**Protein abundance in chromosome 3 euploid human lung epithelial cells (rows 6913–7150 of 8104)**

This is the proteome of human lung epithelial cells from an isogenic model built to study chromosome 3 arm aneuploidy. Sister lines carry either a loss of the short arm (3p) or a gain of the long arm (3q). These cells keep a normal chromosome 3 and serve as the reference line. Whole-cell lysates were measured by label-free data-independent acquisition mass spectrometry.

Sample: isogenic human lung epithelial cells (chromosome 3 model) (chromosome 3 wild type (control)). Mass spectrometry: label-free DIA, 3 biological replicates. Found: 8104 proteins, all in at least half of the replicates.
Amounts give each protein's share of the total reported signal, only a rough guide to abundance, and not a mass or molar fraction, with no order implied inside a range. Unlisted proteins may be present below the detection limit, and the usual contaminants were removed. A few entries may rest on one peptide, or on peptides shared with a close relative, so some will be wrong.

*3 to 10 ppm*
Uncharacterized aarF domain-containing protein kinase 5 (ADCK5); Anterior gradient protein 2 homolog (AGR2); AFG2-interacting ribosome maturation factor (AIRIM); Angiomotin-like protein 2 (AMOTL2); AMP deaminase 3 (AMPD3); Anaphase-promoting complex subunit 10 (ANAPC10); Anaphase-promoting complex subunit 11 (ANAPC11); Ankyrin repeat domain-containing protein 22 (ANKRD22); AP-5 complex subunit beta-1 (AP5B1); AP-5 complex subunit sigma-1 (AP5S1); Gamma-secretase subunit APH-1A (APH1A); DCC-interacting protein 13-beta (APPL2); Arginase-2, mitochondrial (ARG2); Rho guanine nucleotide exchange factor 35 (ARHGEF35); Rho guanine nucleotide exchange factor 37 (ARHGEF37); AT-rich interactive domain-containing protein 4A (ARID4A); Ankyrin repeat and SOCS box protein 1 (ASB1); Ankyrin repeat and SOCS box protein 3 (ASB3); Alpha-tubulin N-acetyltransferase 1 (ATAT1); Cyclic AMP-dependent transcription factor ATF-3 (ATF3); Beclin 1-associated autophagy-related key regulator (ATG14); Cysteine protease ATG4C (ATG4C); Phospholipid-transporting ATPase IH (ATP11A); N-acetyllactosaminide beta-1,3-N-acetylglucosaminyltransferase 2 (B3GNT2).
Protein BANP (BANP); BRCA1-associated RING domain protein 1 (BARD1); Breast carcinoma-amplified sequence 4 (BCAS4); Bcl-2-like protein 2 (BCL2L2); Bridge-like lipid transfer protein family member 2 (BLTP2); Transcription factor IIIB 90 kDa subunit (BRF1); Breast cancer metastasis-suppressor 1-like protein (BRMS1L); Coiled-coil domain-containing protein 71 (CCDC71); Coiled-coil domain-containing protein 85C (CCDC85C); Programmed cell death 1 ligand 1 (CD274); Cell division cycle 7-related protein kinase (CDC7); Cyclin-dependent kinase 4 inhibitor C (CDKN2C); Centrosomal protein of 95 kDa (CEP95); Cilia- and flagella-associated protein 251 (CFAP251); Chromodomain-helicase-DNA-binding protein 9 (CHD9); Connector enhancer of kinase suppressor of ras 1 (CNKSR1); Carnitine O-palmitoyltransferase 1, liver isoform (CPT1A); Protein disulfide isomerase CRELD1 (CRELD1); Cysteine-rich motor neuron 1 protein (CRIM1); Cryptochrome-2 (CRY2); Di-N-acetylchitobiase (CTBS); Carboxy-terminal domain RNA polymerase II polypeptide A small phosphatase 1 (CTDSP1); CWF19-like protein 2 (CWF19L2); Transmembrane reductase CYB561D2 (CYB561D2).
Cytoplasmic FMR1-interacting protein 2 (CYFIP2); Cytochrome P450 1B1 (CYP1B1); Diacylglycerol kinase epsilon (DGKE); Short-chain dehydrogenase/reductase 3 (DHRS3); Polyprenol dehydrogenase (DHRSX); DnaJ homolog subfamily C member 14 (DNAJC14); Dual oxidase maturation factor 1 (DUOXA1); Decapping and exoribonuclease protein (DXO); Dynein light chain Tctex-type 3 (DYNLT3); Transcription factor E2F4 (E2F4); Endonuclease/exonuclease/phosphatase family domain-containing protein 1 (EEPD1); Ectonucleoside triphosphate diphosphohydrolase 2 (ENTPD2); Ephrin type-B receptor 2 (EPHB2); Protein C-ets-1 (ETS1); Transcription factor ETV6 (ETV6); Ecotropic viral integration site 5 protein homolog (EVI5); Protein NOXP20 (FAM114A1); Protein FAM186A (FAM186A); Protein FAM200C (FAM200C); Protein FAM204A (FAM204A); Fanconi anemia group E protein (FANCE); E3 ubiquitin-protein ligase FANCL (FANCL); Protocadherin Fat 1 (FAT1); F-box/LRR-repeat protein 19 (FBXL19).
F-box only protein 28 (FBXO28); F-box only protein 42 (FBXO42); FGFR1 oncogene partner 2 (FGFR1OP2); Polyphosphoinositide phosphatase (FIG4); Flt3-interacting zinc finger protein 1 (FIZ1); FK506-binding protein-like (FKBPL); Folliculin-interacting protein 1 (FNIP1); Forkhead box protein J3 (FOXJ3); Tyrosine-protein kinase FRK (FRK); FERM domain-containing protein 6 (FRMD6); Galactocerebrosidase (GALC); GAS2-like protein 1 (GAS2L1); GATA zinc finger domain-containing protein 1 (GATAD1); GDP-D-glucose phosphorylase 1 (GDPGP1); N-acetylglucosamine-1-phosphotransferase subunit gamma (GNPTG); Protein GOLM2 (GOLM2); G patch domain-containing protein 2 (GPATCH2); Serine/threonine-protein kinase haspin (HASPIN); Host cell factor 2 (HCFC2); Protein HEXIM2 (HEXIM2); HLA class I histocompatibility antigen, alpha chain E (HLA-E); HLA class I histocompatibility antigen, alpha chain F (HLA-F); SWI/SNF-related matrix-associated actin-dependent regulator of chromatin subfamily E member 1-related (HMG20B); HSPB1-associated protein 1 (HSPBAP1).
Hyccin 2 (HYCC2); Little elongation complex subunit 2 (ICE2); Intraflagellar transport protein 46 homolog (IFT46); Inositol polyphosphate-5-phosphatase A (INPP5A); IQ motif and SEC7 domain-containing protein 1 (IQSEC1); Iron-responsive element-binding protein 2 (IREB2); Interferon regulatory factor 9 (IRF9); Integrin beta-1-binding protein 1 (ITGB1BP1); Integral membrane protein 2B (ITM2B); Integral membrane protein 2C (ITM2C); Protein Jade-3 (JADE3); Bifunctional peptidase and (3S)-lysyl hydroxylase JMJD7 (JMJD7); KAT8 regulatory NSL complex subunit 3 (KANSL3); Histone acetyltransferase KAT5 (KAT5); Kelch repeat and BTB domain-containing protein 6 (KBTBD6); BTB/POZ domain-containing protein KCTD3 (KCTD3); Lysine-specific demethylase 3A (KDM3A); Dyslexia-associated protein KIAA0319-like protein (KIAA0319L); Kelch-like protein 42 (KLHL42); KICSTOR complex protein kaptin (KPTN); Kinase suppressor of Ras 1 (KSR1); Laminin subunit beta-2 (LAMB2); La-related protein 1B (LARP1B); G-protein coupled receptor-associated protein LMBRD2 (LMBRD2).
Serine/threonine-protein kinase LMTK2 (LMTK2); Leucine-rich repeat-containing protein 28 (LRRC28); Leucine-rich repeat-containing protein 42 (LRRC42); Leucine-zipper-like transcriptional regulator 1 (LZTR1); Meiosis regulator and mRNA stability factor 1 (MARF1); Microtubule-associated serine/threonine-protein kinase 2 (MAST2); Myc-associated zinc finger protein (MAZ); Membrane-bound glycerophospholipid O-acyltransferase 1 (MBOAT1); Melanocortin receptor 5 (MC5R); Multiple C2 and transmembrane domain-containing protein 2 (MCTP2); E3 ubiquitin-protein ligase Mdm2 (MDM2); Myocyte-specific enhancer factor 2A (MEF2A); E3 ubiquitin-protein ligase MGRN1 (MGRN1); MICAL-like protein 2 (MICALL2); Mesoderm induction early response protein 2 (MIER2); Mis18-binding protein 1 (MIS18BP1); Vacuolar fusion protein MON1 homolog A (MON1A); MPN domain-containing protein (MPND); Melanoregulin (MREG); MRN complex-interacting protein (MRNIP); ATP synthase F(0) complex subunit a (MT-ATP6); Metallothionein-1F (MT1F); NAD kinase (NADK); Protein NDRG2 (NDRG2).
Endonuclease 8-like 2 (NEIL2); Nuclear factor 1 X-type (NFIX); N-glycosylase/DNA lyase (OGG1); PPP2R1A-PPP2R2A-interacting phosphatase regulator 1 (PABIR1); Serine/threonine-protein kinase PAK 6 (PAK6); Protein PET100 homolog, mitochondrial (PET100); 6-phosphofructo-2-kinase/fructose-2,6-bisphosphatase 3 (PFKFB3); Phosphatidylinositol 4-kinase type 2-beta (PI4K2B); Phosphatidylinositol N-acetylglucosaminyltransferase subunit H (PIGH); GPI alpha-1,4-mannosyltransferase I, catalytic subunit (PIGM); Phosphatidylinositol N-acetylglucosaminyltransferase subunit Q (PIGQ); Glucosaminyl-phosphatidylinositol-acyltransferase PIGW (PIGW); Phosphatidylinositol 4,5-bisphosphate 3-kinase catalytic subunit beta isoform (PIK3CB); Membrane-associated phosphatidylinositol transfer protein 1 (PITPNM1); Pogo transposable element with KRAB domain (POGK); Protection of telomeres protein 1 (POT1); Protein phosphatase 1 regulatory subunit 16A (PPP1R16A); Serine/threonine-protein phosphatase 2A regulatory subunit B'' subunit gamma (PPP2R3C); Proline-rich protein 12 (PRR12); Presenilin-2 (PSEN2); Homologous-pairing protein 2 homolog (PSMC3IP); PX domain-containing protein 1 (PXDC1); R3H domain-containing protein 1 (R3HDM1); Ras-related protein Rab-33B (RAB33B).
Ras-related protein Rab-39A (RAB39A); Ras-related protein Rab-43 (RAB43); Ras-related protein Rab-6B (RAB6B); Ras GTPase-activating protein 2 (RASA2); RNA-binding protein with multiple splicing (RBPMS); Rho-related GTP-binding protein RhoE (RND3); E3 ubiquitin-protein ligase RNF115 (RNF115); E3 ubiquitin-protein ligase NRDP1 (RNF41); Sphingomyelin synthase-related protein 1 (SAMD8); Succinate dehydrogenase assembly factor 1, mitochondrial (SDHAF1); Protein transport protein Sec61 subunit alpha isoform 2 (SEC61A2); Selenocysteine insertion sequence-binding protein 2 (SECISBP2); Sentrin-specific protease 7 (SENP7); Phosphatidylcholine:ceramide cholinephosphotransferase 1 (SGMS1); SH3 domain-binding glutamic acid-rich-like protein 2 (SH3BGRL2); SH3 domain-containing kinase-binding protein 1 (SH3KBP1); SH3 domain and tetratricopeptide repeat-containing protein 1 (SH3TC1); Sialate O-acetylesterase (SIAE); Single Ig IL-1-related receptor (SIGIRR); Serine/threonine-protein kinase SIK2 (SIK2); Suppressor of IKBKE 1 (SIKE1); Mitoferrin-2 (SLC25A28); CMP-sialic acid transporter (SLC35A1); Proton-coupled amino acid transporter 1 (SLC36A1).
Sodium/hydrogen exchanger 8 (SLC9A8); Sphingomyelin phosphodiesterase (SMPD1); Sphingomyelin phosphodiesterase 2 (SMPD2); Acid sphingomyelinase-like phosphodiesterase 3b (SMPDL3B); snRNA-activating protein complex subunit 3 (SNAPC3); snRNA-activating protein complex subunit 4 (SNAPC4); Alpha-1-syntrophin (SNTA1); Spermatogenesis-associated protein 33 (SPATA33); StAR-related lipid transfer protein 5 (STARD5); CST complex subunit STN1 (STN1); Sushi domain-containing protein 2 (SUSD2); Synaptopodin (SYNPO); Synaptophysin (SYP); TBC1 domain family member 22B (TBC1D22B); Transcription factor Dp family member 3 (TFDP3); Transmembrane protein 186 (TMEM186); Transmembrane protein 39B (TMEM39B); Transmembrane protein 54 (TMEM54); Proton-transporting V-type ATPase complex assembly regulator TMEM9 (TMEM9); Mitochondrial import receptor subunit TOM40B (TOMM40L); Two pore channel protein 1 (TPCN1); E3 ubiquitin ligase TRAF3IP2 (TRAF3IP2); E3 ubiquitin-protein ligase TRIM38 (TRIM38); Tastin (TROAP).
Hamartin (TSC1); TSC22 domain family protein 3 (TSC22D3); Thioredoxin-like protein 4B (TXNL4B); Peroxisomal leader peptide-processing protease (TYSND1); Ubiquitin-like protein 3 (UBL3); Ubinuclein-2 (UBN2); E3 ubiquitin-protein ligase UBR3 (UBR3); Uridine-cytidine kinase-like 1 (UCKL1); Serine/threonine-protein kinase ULK3 (ULK3); Transcription cofactor vestigial-like protein 4 (VGLL4); Vacuolar ATPase assembly protein VMA22 (VMA22); WD repeat and coiled-coil-containing protein (WDCP); Zinc finger and BTB domain-containing protein 10 (ZBTB10); Transcriptional regulator Kaiso (ZBTB33); Palmitoyltransferase ZDHHC18 (ZDHHC18); Zinc fingers and homeoboxes protein 3 (ZHX3); Zinc finger protein 581 (ZNF581); Zinc finger protein 740 (ZNF740); Zinc finger protein 770 (ZNF770); Zinc finger protein 888 (ZNF888); Zinc-regulated GTPase metalloprotein activator 1B (ZNG1B); U2 small nuclear ribonucleoprotein auxiliary factor 35 kDa subunit-related protein 1 (ZRSR2P1).